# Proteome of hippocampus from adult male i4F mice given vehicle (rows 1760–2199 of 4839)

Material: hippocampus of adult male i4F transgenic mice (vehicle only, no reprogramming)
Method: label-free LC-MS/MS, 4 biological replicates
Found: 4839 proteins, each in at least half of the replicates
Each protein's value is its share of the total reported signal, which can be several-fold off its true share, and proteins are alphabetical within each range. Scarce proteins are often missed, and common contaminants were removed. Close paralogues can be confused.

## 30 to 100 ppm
gene	protein
Aamdc	Mth938 domain-containing protein
Abcb7	Iron-sulfur clusters transporter ABCB7, mitochondrial
Abcb8	Mitochondrial potassium channel ATP-binding subunit
Abcf2	ATP-binding cassette sub-family F member 2
Abhd12	Lysophosphatidylserine lipase ABHD12
Abhd14b	Putative protein-lysine deacylase ABHD14B
Abraxas2	BRISC complex subunit Abraxas 2
Acbd3	Golgi resident protein GCP60
Acot9	Acyl-coenzyme A thioesterase 9, mitochondrial
Acsl3	Fatty acid CoA ligase Acsl3
Acss2	Acetyl-coenzyme A synthetase, cytoplasmic
Acy1	Aminoacylase-1
Adam10	Disintegrin and metalloproteinase domain-containing protein 10
Add2	Beta-adducin
Adgrb1	Adhesion G protein-coupled receptor B1
Adgrl1	Adhesion G protein-coupled receptor L1
Ado	2-aminoethanethiol dioxygenase
Agap1	Arf-GAP with GTPase, ANK repeat and PH domain-containing protein 1
Agap3	Arf-GAP with GTPase, ANK repeat and PH domain-containing protein 3
Ago2	Protein argonaute-2
Agpat1	1-acyl-sn-glycerol-3-phosphate acyltransferase alpha
Agpat3	1-acyl-sn-glycerol-3-phosphate acyltransferase gamma
Akt3	RAC-gamma serine/threonine-protein kinase
Anln	Anillin
Anxa4	Annexin A4
Ap1s1	AP-1 complex subunit sigma-1A
Ap3s1	AP-3 complex subunit sigma-1
Ap3s2	AP-3 complex subunit sigma-2
Apba2	Amyloid-beta A4 precursor protein-binding family A member 2
Apex1	DNA repair nuclease/redox regulator APEX1
Aprt	Adenine phosphoribosyltransferase
Araf	Serine/threonine-protein kinase A-Raf
Arf4	ADP-ribosylation factor 4
Arfgap2	ADP-ribosylation factor GTPase-activating protein 2
Arfgef3	Brefeldin A-inhibited guanine nucleotide-exchange protein 3
Arhgap26	Rho GTPase-activating protein 26
Arhgap5	Rho GTPase-activating protein 5
Arhgef6	Rho guanine nucleotide exchange factor 6
Arl8a	ADP-ribosylation factor-like protein 8A
Armc1	Armadillo repeat-containing protein 1
Armc10	Armadillo repeat-containing protein 10
Armc6	Armadillo repeat-containing protein 6
Arpin	Arpin
Atp2a2	Sarcoplasmic/endoplasmic reticulum calcium ATPase 2
Atp2c1	Calcium-transporting ATPase type 2C member 1
Atp6v0c	V-type proton ATPase 16 kDa proteolipid subunit c
Atp9a	Probable phospholipid-transporting ATPase IIA
Atpaf1	ATP synthase mitochondrial F1 complex assembly factor 1
Banf1	Barrier-to-autointegration factor
Bcap31	B-cell receptor-associated protein 31
Bcl2l13	Bcl-2-like protein 13
Bola1	BolA-like protein 1
Bola2	BolA-like protein 2
Btbd17	BTB/POZ domain-containing protein 17
Btbd8	BTB/POZ domain-containing protein 8
Cacna1a	Voltage-dependent P/Q-type calcium channel subunit alpha-1A
Cacna1b	Voltage-dependent N-type calcium channel subunit alpha-1B
Camsap2	Calmodulin-regulated spectrin-associated protein 2
Cavin1	Caveolae-associated protein 1
Cbr4	3-oxoacyl-[acyl-carrier-protein] reductase
Cbx3	Chromobox protein homolog 3
Ccdc177	Coiled-coil domain-containing protein 177
Cdc42ep4	Cdc42 effector protein 4
Cep170	Centrosomal protein of 170 kDa
Ces1c	Carboxylesterase 1C
Cfh	Complement factor H
Chchd2	Coiled-coil-helix-coiled-coil-helix domain-containing protein 2
Chmp1a	Charged multivesicular body protein 1a
Chmp3	Charged multivesicular body protein 3
Chp1	Calcineurin B homologous protein 1
Clic1	Chloride intracellular channel protein 1
Clic6	Chloride intracellular channel protein 6
Clpb	Mitochondrial disaggregase
Clptm1	Putative lipid scramblase CLPTM1
Coa3	Cytochrome c oxidase assembly factor 3 homolog, mitochondrial
Coasy	Bifunctional coenzyme A synthase
Col6a2	Collagen alpha-2(VI) chain
Copg1	Coatomer subunit gamma-1
Copz1	Coatomer subunit zeta-1
Coq3	Ubiquinone biosynthesis O-methyltransferase, mitochondrial
Coq5	2-methoxy-6-polyprenyl-1,4-benzoquinol methylase, mitochondrial
Coq6	Ubiquinone biosynthesis monooxygenase COQ6, mitochondrial
Coq8a	Atypical kinase COQ8A, mitochondrial
Coro2a	Coronin-2A
Cp	Ceruloplasmin
Cpne3	Copine-3
Cpox	Oxygen-dependent coproporphyrinogen-III oxidase, mitochondrial
Cpt1c	Palmitoyl thioesterase CPT1C
Cpt2	Carnitine O-palmitoyltransferase 2, mitochondrial
Crtac1	Cartilage acidic protein 1
Csad	Cysteine sulfinic acid decarboxylase
Csk	Tyrosine-protein kinase CSK
Ctbp2	C-terminal-binding protein 2
Cuta	Protein CutA
Cygb	Cytoglobin
Cyld	Ubiquitin carboxyl-terminal hydrolase CYLD
Cyth2	Cytohesin-2
Dag1	Dystroglycan 1
Dazap1	DAZ-associated protein 1
Dctn1	Dynactin subunit 1
Ddi2	Protein DDI1 homolog 2
Ddx3x	ATP-dependent RNA helicase DDX3X
Dgke	Diacylglycerol kinase epsilon
Dgkq	Diacylglycerol kinase theta
Dhdh	Trans-1,2-dihydrobenzene-1,2-diol dehydrogenase
Diaph1	Protein diaphanous homolog 1
Dmac2l	ATP synthase subunit s, mitochondrial
Dnaja4	DnaJ homolog subfamily A member 4
Dnajb11	DnaJ homolog subfamily B member 11
Dnajb4	DnaJ homolog subfamily B member 4
Dnajc3	DnaJ homolog subfamily C member 3
Eef1d	Elongation factor 1-delta
Efl1	Elongation factor-like GTPase 1
Efr3a	Protein EFR3 homolog A
Eif2s3x	Eukaryotic translation initiation factor 2 subunit 3, X-linked
Eif3j1	Eukaryotic translation initiation factor 3 subunit J-A
Eif5b	Eukaryotic translation initiation factor 5B
Eif6	Eukaryotic translation initiation factor 6
Elp3	Elongator complex protein 3
Emc8	ER membrane protein complex subunit 8
Eml1	Echinoderm microtubule-associated protein-like 1
Epb41l1	Band 4.1-like protein 1
Erbin	Erbin
Erc1	ELKS/Rab6-interacting/CAST family member 1
Ergic1	Endoplasmic reticulum-Golgi intermediate compartment protein 1
Evl	Ena/VASP-like protein
F8a1	40-kDa huntingtin-associated protein
Fam120c	Constitutive coactivator of PPAR-gamma-like protein 2
Fam131b	Protein FAM131B
Fdxr	NADPH:adrenodoxin oxidoreductase, mitochondrial
Fhl2	Four and a half LIM domains protein 2
Fkbp1b	Peptidyl-prolyl cis-trans isomerase FKBP1B
Fkbp5	Peptidyl-prolyl cis-trans isomerase FKBP5
Flii	Protein flightless-1 homolog
Fsd1l	FSD1-like protein
Fth1	Ferritin heavy chain
Fxyd6	FXYD domain-containing ion transport regulator 6
G3bp1	Ras GTPase-activating protein-binding protein 1
Gabrb1	Gamma-aminobutyric acid receptor subunit beta-1
Gamt	Guanidinoacetate N-methyltransferase
Gatm	Glycine amidinotransferase, mitochondrial
Gba2	Non-lysosomal glucosylceramidase
Gbe1	1,4-alpha-glucan-branching enzyme
Gde1	Glycerophosphodiester phosphodiesterase 1
Gfod1	Glucose-fructose oxidoreductase domain-containing protein 1
Gga3	ADP-ribosylation factor-binding protein GGA3
Ggps1	Geranylgeranyl pyrophosphate synthase
Gnai3	Guanine nucleotide-binding protein G(i) subunit alpha-3
Gnpda1	Glucosamine-6-phosphate deaminase 1
Golga7	Golgin subfamily A member 7
Gpc4	Glypican-4
Grin1	Glutamate receptor ionotropic, NMDA 1
Gstk1	Glutathione S-transferase kappa 1
Gstz1	Maleylacetoacetate isomerase
Gyg1	Glycogenin-1
H1-0	Histone H1.0
Habp4	Intracellular hyaluronan-binding protein 4
Hdac11	Histone deacetylase 11
Hddc2	5'-deoxynucleotidase HDDC2
Hdhd3	Haloacid dehalogenase-like hydrolase domain-containing protein 3
Hip1	Huntingtin-interacting protein 1
Hmgcl	Hydroxymethylglutaryl-CoA lyase, mitochondrial
Hsd17b12	Very-long-chain 3-oxoacyl-CoA reductase
Ipo4	Importin-4
Ipo5	Importin-5
Isca2	Iron-sulfur cluster assembly 2 homolog, mitochondrial
Ist1	IST1 homolog
Jpt1	Jupiter microtubule associated homolog 1
Kcna4	Potassium voltage-gated channel subfamily A member 4
Kcnd2	A-type voltage-gated potassium channel KCND2
Khdrbs1	KH domain-containing, RNA-binding, signal transduction-associated protein 1
Khdrbs3	KH domain-containing, RNA-binding, signal transduction-associated protein 3
Kifap3	Kinesin-associated protein 3
Kpna4	Importin subunit alpha-3
Kyat3	Kynurenine--oxoglutarate transaminase 3
Lamtor1	Ragulator complex protein LAMTOR1
Lamtor2	Ragulator complex protein LAMTOR2
Lhpp	Phospholysine phosphohistidine inorganic pyrophosphate phosphatase
Limd2	LIM domain-containing protein 2
Lman1	Protein ERGIC-53
Lnpep	Leucyl-cystinyl aminopeptidase
Lsm3	U6 snRNA-associated Sm-like protein LSm3
Lyrm4	LYR motif-containing protein 4
Lztfl1	Leucine zipper transcription factor-like protein 1
M6pr	Cation-dependent mannose-6-phosphate receptor
Macrod2	ADP-ribose glycohydrolase MACROD2
Map1lc3b	Microtubule-associated protein 1 light chain 3 beta
Mcts1	Malignant T-cell-amplified sequence 1
Mdp1	Magnesium-dependent phosphatase 1
Metap2	Methionine aminopeptidase 2
Mff	Mitochondrial fission factor
Mlec	Malectin
Mlst8	Target of rapamycin complex subunit LST8
Mobp	Myelin-associated oligodendrocyte basic protein
Mon2	Protein MON2 homolog
Mpc1	Mitochondrial pyruvate carrier 1
Mpp3	MAGUK p55 subfamily member 3
Mri1	Methylthioribose-1-phosphate isomerase
Mrps23	Small ribosomal subunit protein mS23
Msrb2	Methionine-R-sulfoxide reductase B2, mitochondrial
Mtap	S-methyl-5'-thioadenosine phosphorylase
Mtdh	Protein LYRIC
Mtmr2	Phosphatidylinositol-3,5-bisphosphate 3-phosphatase MTMR2
Mtmr9	Myotubularin-related protein 9
Mtnd1	NADH-ubiquinone oxidoreductase chain 1
Myadm	Myeloid-associated differentiation marker
Mydgf	Myeloid-derived growth factor
Naga	Alpha-N-acetylgalactosaminidase
Nans	N-acetylneuraminate-9-phosphate synthase
Naprt	Nicotinate phosphoribosyltransferase
Ncf4	Neutrophil cytosol factor 4
Ncln	BOS complex subunit NCLN
Ncoa5	Nuclear receptor coactivator 5
Ndufaf3	NADH dehydrogenase [ubiquinone] 1 alpha subcomplex assembly factor 3
Necab2	N-terminal EF-hand calcium-binding protein 2
Nectin1	Nectin-1
Nf1	Neurofibromin
Nipsnap3b	Protein NipSnap homolog 3B
Nme3	Nucleoside diphosphate kinase 3
Nol3	Nucleolar protein 3
Nop56	Nucleolar protein 56
Nop58	Nucleolar protein 58
Nova2	RNA-binding protein Nova-2
Npc2	NPC intracellular cholesterol transporter 2
Nrbp2	Nuclear receptor-binding protein 2
Nrdc	Nardilysin
Nrp1	Neuropilin-1
Nt5e	5'-nucleotidase
Nub1	NEDD8 ultimate buster 1
Nudt10	Diphosphoinositol polyphosphate phosphohydrolase 3-alpha
Nudt5	ADP-sugar pyrophosphatase
Nup155	Nuclear pore complex protein Nup155
Nup214	Nuclear pore complex protein Nup214
Nup98	Nuclear pore complex protein Nup98-Nup96
Ociad1	OCIA domain-containing protein 1
Opa3	Optic atrophy 3 protein homolog
Opalin	Opalin
Oxsr1	Serine/threonine-protein kinase OSR1
P01878	Ig alpha chain C region
Pakap	PALM2-AKAP2 fusion protein
Pam	Peptidyl-glycine alpha-amidating monooxygenase
Pank4	4'-phosphopantetheine phosphatase
Papss1	Bifunctional 3'-phosphoadenosine 5'-phosphosulfate synthase 1
Pcnp	PEST proteolytic signal-containing nuclear protein
Pcsk2	Neuroendocrine convertase 2
Pdlim5	PDZ and LIM domain protein 5
Pdp1	[Pyruvate dehydrogenase [acetyl-transferring]]-phosphatase 1, mitochondrial
Pdpk1	3-phosphoinositide-dependent protein kinase 1
Pgam2	Phosphoglycerate mutase 2
Pgm2	Phosphopentomutase
Pik3r4	Phosphoinositide 3-kinase regulatory subunit 4
Pitpnb	Phosphatidylinositol transfer protein beta isoform
Pkia	cAMP-dependent protein kinase inhibitor alpha
Plcb3	1-phosphatidylinositol 4,5-bisphosphate phosphodiesterase beta-3
Plcxd3	PI-PLC X domain-containing protein 3
Pmpcb	Mitochondrial-processing peptidase subunit beta
Polr2a	DNA-directed RNA polymerase II subunit RPB1
Ppm1g	Protein phosphatase 1G
Ppp1r12c	Protein phosphatase 1 regulatory subunit 12C
Ppp1r1a	Protein phosphatase 1 regulatory subunit 1A
Ppp1r2	Protein phosphatase inhibitor 2
Ppp2r5a	Serine/threonine-protein phosphatase 2A 56 kDa regulatory subunit alpha isoform
Prex1	Phosphatidylinositol 3,4,5-trisphosphate-dependent Rac exchanger 1 protein
Prkar1b	cAMP-dependent protein kinase type I-beta regulatory subunit
Prodh	Proline dehydrogenase 1, mitochondrial
Prps2	Ribose-phosphate pyrophosphokinase 2
Prpsap1	Phosphoribosyl pyrophosphate synthase-associated protein 1
Prrc2a	Protein PRRC2A
Psmg1	Proteasome assembly chaperone 1
Ptbp1	Polypyrimidine tract-binding protein 1
Ptges2	Prostaglandin E synthase 2
Ptprf	Receptor-type tyrosine-protein phosphatase F
Pts	6-pyruvoyl tetrahydrobiopterin synthase
Pycr3	Pyrroline-5-carboxylate reductase 3
QNG1	Queuosine 5'-phosphate N-glycosylase/hydrolase
Rab11fip2	Rab11 family-interacting protein 2
Rab27a	Ras-related protein Rab-27A
Rab2b	Ras-related protein Rab-2B
Rab39b	Ras-related protein Rab-39B
Rab4a	Ras-related protein Rab-4A
Rab8a	Ras-related protein Rab-8A
Rab9b	Ras-related protein Rab-9B
Ranbp3	Ran-binding protein 3
Ranbp6	Ran-binding protein 6
Rbbp4	Histone-binding protein RBBP4
Rbm14	RNA-binding protein 14
Rbmxl1	RNA binding motif protein, X-linked-like-1
Rgs7bp	Regulator of G-protein signaling 7-binding protein
Rhot2	Mitochondrial Rho GTPase 2
Ric8a	Chaperone Ric-8A
Rims1	Regulating synaptic membrane exocytosis protein 1
Rlbp1	Retinaldehyde-binding protein 1
Rnf14	E3 ubiquitin-protein ligase RNF14
Rnps1	RNA-binding protein with serine-rich domain 1
Rpl14	Large ribosomal subunit protein eL14
Rpl21	Large ribosomal subunit protein eL21
Rpl35	Large ribosomal subunit protein uL29
Rpl6	Large ribosomal subunit protein eL6
Rpl9	Large ribosomal subunit protein uL6
Rps6ka5	Ribosomal protein S6 kinase alpha-5
Rsu1	Ras suppressor protein 1
RtcA	RNA 3'-terminal phosphate cyclase
Sap18	Histone deacetylase complex subunit SAP18
Sar1b	Small COPII coat GTPase SAR1B
Sars2	Serine--tRNA ligase, mitochondrial
Sart3	Spliceosome associated factor 3, U4/U6 recycling protein
Scfd1	Sec1 family domain-containing protein 1
Sec13	Protein SEC13 homolog
Sec16a	Protein transport protein Sec16A
Sec23ip	SEC23-interacting protein
Sema7a	Semaphorin-7A
Sez6l	Seizure 6-like protein
Sf3a3	Splicing factor 3A subunit 3
Sgtb	Small glutamine-rich tetratricopeptide repeat-containing protein beta
Sik3	Serine/threonine-protein kinase SIK3
Slc25a1	Tricarboxylate transport protein, mitochondrial
Slc25a46	Mitochondrial outer membrane protein SLC25A46
Slc25a51	Mitochondrial nicotinamide adenine dinucleotide transporter SLC25A51
Slc4a1	Band 3 anion transport protein
Slc4a4	Electrogenic sodium bicarbonate cotransporter 1
Slc6a7	Sodium-dependent proline transporter
Slc9a6	Sodium/hydrogen exchanger 6
Smarcc2	SWI/SNF complex subunit SMARCC2
Smc3	Structural maintenance of chromosomes protein 3
Smpd3	Sphingomyelin phosphodiesterase 3
Sncg	Gamma-synuclein
Snrpa1	U2 small nuclear ribonucleoprotein A'
Snrpf	Small nuclear ribonucleoprotein F
Snrpg	Small nuclear ribonucleoprotein G
Sorbs1	Sorbin and SH3 domain-containing protein 1
Sorcs2	VPS10 domain-containing receptor SorCS2
Sorl1	Sortilin-related receptor
Sri	Sorcin
Srp68	Signal recognition particle subunit SRP68
Srpk2	SRSF protein kinase 2
Srsf5	Serine/arginine-rich splicing factor 5
Srsf6	Serine/arginine-rich splicing factor 6
Ssr4	Translocon-associated protein subunit delta
Sst	Somatostatin
Stam	Signal transducing adapter molecule 1
Stk24	Serine/threonine-protein kinase 24
Stmn2	Stathmin-2
Stx4	Syntaxin-4
Stx6	Syntaxin-6
Suox	Sulfite oxidase, mitochondrial
Supt6h	Transcription elongation factor SPT6
Syn3	Synapsin-3
Syt17	Synaptotagmin-17
Syt2	Synaptotagmin-2
Syt3	Synaptotagmin-3
Tbc1d17	TBC1 domain family member 17
Tbc1d9b	TBC1 domain family member 9B
Tbcc	Tubulin-specific chaperone C
Tdrkh	Tudor and KH domain-containing protein
Tfrc	Transferrin receptor protein 1
Tgm2	Protein-glutamine gamma-glutamyltransferase 2
Thsd7a	Thrombospondin type-1 domain-containing protein 7A
Tigar	Fructose-2,6-bisphosphatase TIGAR
Timm8a1	Mitochondrial import inner membrane translocase subunit Tim8 A
Timm8b	Mitochondrial import inner membrane translocase subunit Tim8 B
Tinagl1	Tubulointerstitial nephritis antigen-like
Tiprl	TIP41-like protein
Tmcc2	Transmembrane and coiled-coil domains protein 2
Tmem30a	Cell cycle control protein 50A
Tmem33	Transmembrane protein 33
Tmx3	Protein disulfide-isomerase TMX3
Tnpo2	Transportin-2
Tom1	Target of Myb1 membrane trafficking protein
Tomm34	Mitochondrial import receptor subunit TOM34
Tra2a	Transformer-2 protein homolog alpha
Trappc10	Trafficking protein particle complex subunit 10
Trappc2l	Trafficking protein particle complex subunit 2-like protein
Trappc4	Trafficking protein particle complex subunit 4
Trappc5	Trafficking protein particle complex subunit 5
Trim28	Transcription intermediary factor 1-beta
Trim46	Tripartite motif-containing protein 46
Trio	Triple functional domain protein
Trmt112	Multifunctional methyltransferase subunit TRM112-like protein
Trnt1	CCA tRNA nucleotidyltransferase 1, mitochondrial
Tsfm	Elongation factor Ts, mitochondrial
Ttc39c	Tetratricopeptide repeat protein 39C
Ttc9b	Tetratricopeptide repeat protein 9B
Tusc2	Tumor suppressor candidate 2
Txndc5	Thioredoxin domain-containing protein 5
Uap1	UDP-N-acetylhexosamine pyrophosphorylase
Uap1l1	UDP-N-acetylhexosamine pyrophosphorylase-like protein 1
Ube2d2b	Ubiquitin-conjugating enzyme E2 D2B
Ube2i	SUMO-conjugating enzyme UBC9
Ubl4a	Ubiquitin-like protein 4A
Ubxn1	UBX domain-containing protein 1
Ufsp2	Ufm1-specific protease 2
Urod	Uroporphyrinogen decarboxylase
Usp11	Ubiquitin carboxyl-terminal hydrolase 11
Usp24	Ubiquitin carboxyl-terminal hydrolase 24
Vps33a	Vacuolar protein sorting-associated protein 33A
Vps33b	Vacuolar protein sorting-associated protein 33B
Vti1b	Vesicle transport through interaction with t-SNAREs homolog 1B
Wdfy3	WD repeat and FYVE domain-containing protein 3
Wdr26	WD repeat-containing protein 26
Wdr54	WD repeat-containing protein 54
Wdr77	Methylosome protein WDR77
Wdr82	WD repeat-containing protein 82
Wipf2	WAS/WASL-interacting protein family member 2
Ylpm1	YLP motif-containing protein 1
Zfr	Zinc finger RNA-binding protein
Zfyve1	Zinc finger FYVE domain-containing protein 1

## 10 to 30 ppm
gene	protein_name
Acp6	Lysophosphatidic acid phosphatase type 6
Anp32b	Acidic leucine-rich nuclear phosphoprotein 32 family member B
As3mt	Arsenite methyltransferase
Bltp3b	Bridge-like lipid transfer protein family member 3B
Cfap36	Cilia- and flagella-associated protein 36
Cpne2	Copine-2
Ctsz	Cathepsin Z
Dnajc8	DnaJ homolog subfamily C member 8
Eif2b5	Translation initiation factor eIF2B subunit epsilon
Fmn2	Formin-2
Fnta	Protein farnesyltransferase/geranylgeranyltransferase type-1 subunit alpha
Gng10	Guanine nucleotide-binding protein G(I)/G(S)/G(O) subunit gamma-10
Gnpda2	Glucosamine-6-phosphate deaminase 2
Hectd3	E3 ubiquitin-protein ligase HECTD3
Hexa	Beta-hexosaminidase subunit alpha
Klhl22	Kelch-like protein 22
Lsm4	U6 snRNA-associated Sm-like protein LSm4
Mcrip1	Mapk-regulated corepressor-interacting protein 1
Mios	GATOR2 complex protein MIOS
Mpc2	Mitochondrial pyruvate carrier 2
Mrtfb	Myocardin-related transcription factor B
Prrc2c	Protein PRRC2C
Ptpn1	Tyrosine-protein phosphatase non-receptor type 1
Rela	Transcription factor p65
Rpl10	Large ribosomal subunit protein uL16
Rpl18a	Large ribosomal subunit protein eL20
Scrg1	Scrapie-responsive protein 1
Stim1	Stromal interaction molecule 1
Taco1	Translational activator of cytochrome c oxidase 1
Tmem126a	Transmembrane protein 126A
Tsnax	Translin-associated protein X
Txndc12	Thioredoxin domain-containing protein 12
Vps51	Vacuolar protein sorting-associated protein 51 homolog
Yjefn3	YjeF N-terminal domain-containing protein 3